## gpi-1 (Glucose-6-phosphate isomerase) in Caenorhabditis elegans [Q7K707]

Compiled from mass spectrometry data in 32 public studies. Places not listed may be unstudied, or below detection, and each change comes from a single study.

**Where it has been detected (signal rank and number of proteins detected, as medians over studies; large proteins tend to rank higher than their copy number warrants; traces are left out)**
dauer larva | #41 of 3100 (1 study)
larva | #100 of 3300 (1 study)
whole organism | #310 of 4100 (6 studies, 270 to 740)
whole animal | #340 of 4300 (5 studies, 110 to 380)
gonad | #290 of 2500 (1 study)
young adult | #380 of 3000 (4 studies, 240 to 460)
whole body | #310 of 1500 (8 studies, middle half 190 to 520)
whole worm | #300 of 1400 (1 study)
embryo | #380 of 1900 (1 study)
L4 larva | #370 of 1700 (1 study)
whole body (Caenorhabditis elegans with Salmonella enterica) | #180 of 320 (1 study)
adult worm | #520 of 2100 (1 study)
intestine | #530 of 2100 (1 study)
germline | #340 of 720 (1 study)

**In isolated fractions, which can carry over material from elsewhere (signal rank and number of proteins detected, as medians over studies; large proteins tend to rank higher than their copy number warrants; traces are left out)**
whole-animal lysate, soluble fraction | #130 of 4000 (1 study)
whole animal, insoluble fraction | #240 of 3900 (1 study)
whole-animal lysate, insoluble fraction | #310 of 2700 (1 study)
whole animal, polysomes | #630 of 2900 (1 study)

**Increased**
added Sip1 vs no added chaperone [insoluble fraction of lysate from non-synchronized hsp-17 deletion Caenorhabditis elegans heated at 37 °C]: 1.5× (n=4)

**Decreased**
adult day 10 vs adult day 1 [single whole adult Caenorhabditis elegans worms]: 1.6× (n=10)
adult day 10 vs adult day 5 [single whole adult Caenorhabditis elegans worms]: 1.8× (n=10)
day 6 vs day 0, wild type [insoluble protein aggregates from Caenorhabditis elegans]: 2.7× (n=3)
added Hsp16.2 vs no added chaperone [insoluble fraction of lysate from non-synchronized hsp-17 deletion Caenorhabditis elegans heated at 37 °C]: 2.6× (n=4)
200 µg/mL silica nanoparticles vs water mock control [whole 4-day-old adult Caenorhabditis elegans EG1285 unc-47p::GFP GABAergic reporter worms]: 1.7× (n=6)

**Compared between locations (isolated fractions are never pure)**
gonad vs intestine [Caenorhabditis elegans]: 5.5× higher (n=3)